## Partner proteins of truncated versus full-length VAPA in His-tag pull-downs from cultured human cells

VAPA binds FFAT-motif proteins through its N-terminal MSP domain, and this is how it links the endoplasmic reticulum to other organelles at membrane contact sites. A patient nonsense variant yields an N-terminally truncated VAPA through alternative translation initiation. Here, pull-downs of the His-tagged truncated form are compared directly with pull-downs of His-tagged full-length VAPA from cultured human cells.

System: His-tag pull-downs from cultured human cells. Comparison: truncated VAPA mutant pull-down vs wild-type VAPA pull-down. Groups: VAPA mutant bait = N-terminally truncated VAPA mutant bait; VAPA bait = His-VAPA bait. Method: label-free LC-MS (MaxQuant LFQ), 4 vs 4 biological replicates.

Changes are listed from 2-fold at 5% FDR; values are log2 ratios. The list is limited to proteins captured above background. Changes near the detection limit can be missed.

Of 3279 proteins compared, none was higher and 80 lower in “VAPA mutant bait” than in “VAPA bait”.

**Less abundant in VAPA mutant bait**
Gene name	Protein	Log2 fold change	Replicates agreeing	q
HTATSF1	17S U2 SnRNP complex component HTATSF1	-8.6	3/3	2e-05
AFAP1L2	Actin filament-associated protein 1-like 2	-6.3	4/4	0.0002
TRIM26	Tripartite motif-containing protein 26	-6.3	4/4	5e-05
SSRP1	FACT complex subunit SSRP1	-5.9	4/4	9e-06
SUPT16H	FACT complex subunit SPT16	-5.8	4/4	9e-06
UBR4	E3 ubiquitin-protein ligase UBR4	-5.7	4/4	0.01
SMARCAD1	SWI/SNF-related matrix-associated actin-dependent regulator of chromatin subfamily A containing DEAD/H box 1	-5.7	4/4	0.0005
PAF1	RNA polymerase II-associated factor 1 homolog	-5.4	4/4	0.0005
SART3	Spliceosome associated factor 3, U4/U6 recycling protein	-4.9	4/4	3e-05
ARK2N	Protein ARK2N	-4.8	4/4	0.0005
CTR9	RNA polymerase-associated protein CTR9 homolog	-4.8	4/4	0.004
FCHO2	F-BAR domain only protein 2	-4.7	4/4	0.003
CDC73	Parafibromin	-4.4	4/4	0.0005
OSBP	Oxysterol-binding protein 1	-4.3	4/4	0.002
AHCYL1	S-adenosylhomocysteine hydrolase-like protein 1	-4.2	4/4	0.003
IWS1	Protein IWS1 homolog	-4.2	4/4	2e-05
ETF1	Eukaryotic peptide chain release factor subunit 1	-4.2	4/4	0.0005
LEO1	RNA polymerase-associated protein LEO1	-4.2	4/4	2e-05
ARHGEF10L	Rho guanine nucleotide exchange factor 10-like protein	-4.0	2/2	0.01
VAPA	Vesicle-associated membrane protein-associated protein A	-4.0	4/4	0.0005
SLC4A1AP	Kanadaptin	-3.9	4/4	0.0009
PITPNM1	Membrane-associated phosphatidylinositol transfer protein 1	-3.8	4/4	0.01
EIF3G	Eukaryotic translation initiation factor 3 subunit G	-3.8	4/4	0.01
EIF3I	Eukaryotic translation initiation factor 3 subunit I	-3.8	4/4	0.02
SBNO1	Protein strawberry notch homolog 1	-3.6	4/4	0.03
EIF3H	Eukaryotic translation initiation factor 3 subunit H	-3.6	4/4	0.01
AP3B1	AP-3 complex subunit beta-1	-3.5	4/4	0.007
EIF3L	Eukaryotic translation initiation factor 3 subunit L	-3.5	4/4	0.008
RMDN3	Regulator of microtubule dynamics protein 3	-3.4	3/3	0.003
EIF3C/EIF3CL	Eukaryotic translation initiation factor 3 subunit C	-3.4	4/4	0.003
RMDN2	Regulator of microtubule dynamics protein 2	-3.4	3/3	0.0009
AP3M1	AP-3 complex subunit mu-1	-3.3	4/4	0.009
AP3M2	AP-3 complex subunit mu-2	-3.2	2/2	0.05
SUPT5H	Transcription elongation factor SPT5	-3.1	4/4	0.003
NOLC1	Nucleolar and coiled-body phosphoprotein 1	-3.1	4/4	0.0008
EVI5	Ecotropic viral integration site 5 protein homolog	-3.0	3/3	0.001
NFATC3	Nuclear factor of activated T-cells, cytoplasmic 3	-3.0	3/3	0.01
UBTF	Nucleolar transcription factor 1	-3.0	4/4	0.0009
EIF3F	Eukaryotic translation initiation factor 3 subunit F	-3.0	4/4	0.01
EIF5B	Eukaryotic translation initiation factor 5B	-2.9	4/4	0.0007
STK39	STE20/SPS1-related proline-alanine-rich protein kinase	-2.9	4/4	0.004
SKIC8	Superkiller complex protein 8	-2.8	4/4	0.0005
USP34	Ubiquitin carboxyl-terminal hydrolase 34	-2.8	4/4	0.03
SIRT1	NAD-dependent protein deacetylase sirtuin-1	-2.7	3/3	0.003
RAD18	E3 ubiquitin-protein ligase RAD18	-2.7	4/4	0.004
ZNF622	Cytoplasmic 60S subunit biogenesis factor ZNF622	-2.6	4/4	0.0005
SEC63	Translocation protein SEC63 homolog	-2.5	3/3	0.009
NIP7	60S ribosome subunit biogenesis protein NIP7 homolog	-2.4	4/4	0.003
EEF2K	Eukaryotic elongation factor 2 kinase	-2.3	4/4	0.002
NOP2	28S rRNA (cytosine(4447)-C(5))-methyltransferase	-2.2	4/4	0.002
PPM1G	Protein phosphatase 1G	-2.2	4/4	0.002
ARIH1	E3 ubiquitin-protein ligase ARIH1	-2.0	3/3	0.01
RRP15	RRP15-like protein	-1.8	4/4	0.02
KCMF1	E3 ubiquitin-protein ligase KCMF1	-1.8	4/4	0.03
EIF3D	Eukaryotic translation initiation factor 3 subunit D	-1.8	4/4	0.01
HEATR3	HEAT repeat-containing protein 3	-1.7	4/4	0.003
PACS2	Phosphofurin acidic cluster sorting protein 2	-1.6	4/4	0.004
NOL11	Nucleolar protein 11	-1.6	4/4	0.007
PHAX	Phosphorylated adapter RNA export protein	-1.6	4/4	0.007
UBE2O	(E3-independent) E2 ubiquitin-conjugating enzyme	-1.6	4/4	0.007
AGTPBP1	Cytosolic carboxypeptidase 1	-1.5	4/4	0.01
ARHGEF10	Rho guanine nucleotide exchange factor 10	-1.5	4/4	0.01
RABL6	Rab-like protein 6	-1.5	4/4	0.009
RPLP0/RPLP0P6	Large ribosomal subunit protein uL10	-1.5	4/4	0.02
KPNA1	Importin subunit alpha-5	-1.4	4/4	0.01
OSBPL9	Oxysterol-binding protein-related protein 9	-1.4	4/4	0.02
PHF23	PHD finger protein 23	-1.4	4/4	0.007
RPL6	Large ribosomal subunit protein eL6	-1.4	4/4	0.01
TAF7	Transcription initiation factor TFIID subunit 7	-1.1	4/4	0.04

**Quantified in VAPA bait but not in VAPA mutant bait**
Gene	Description	Replicates detected
SERAC1	Protein SERAC1	4/4
OSBPL2	Oxysterol-binding protein-related protein 2	4/4
GPC1	Glypican-1	4/4
ATL1	Atlastin-1	4/4
CC2D1B	Coiled-coil and C2 domain-containing protein 1B	4/4
ZNF428	Zinc finger protein 428	4/4
UBXN7	UBX domain-containing protein 7	4/4
GPC6	Glypican-6	4/4
RTF1	RNA polymerase-associated protein RTF1 homolog	4/4
TTC39B	Tetratricopeptide repeat protein 39B	4/4
AGGF1	Angiogenic factor with G patch and FHA domains 1	4/4

The proteins captured less by the truncated form include FFAT-containing lipid transfer proteins such as OSBP, OSBPL2 and PITPNM1. Nuclear complexes are also reduced, namely PAF1 (PAF1, CTR9, LEO1, CDC73) and FACT (SSRP1, SUPT16H), along with several eIF3 subunits. Recovery of the truncated bait itself is about sixteen-fold lower, so the smaller reductions may reflect less bait rather than lost binding.